**Chlamydomonas reinhardtii CHLRE_12g485000v5, Uncharacterized protein**

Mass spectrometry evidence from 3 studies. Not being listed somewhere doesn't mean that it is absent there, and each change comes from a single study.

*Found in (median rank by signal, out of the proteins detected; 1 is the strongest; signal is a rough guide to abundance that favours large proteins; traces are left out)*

* cultured cells — rank 4500 of 11000 (1 study)

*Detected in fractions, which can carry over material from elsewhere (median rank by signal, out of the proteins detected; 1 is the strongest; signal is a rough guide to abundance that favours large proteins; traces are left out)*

* cilia — rank 150 of 1100 (1 study)
* cultured cells, cilia — rank 140 of 820 (1 study)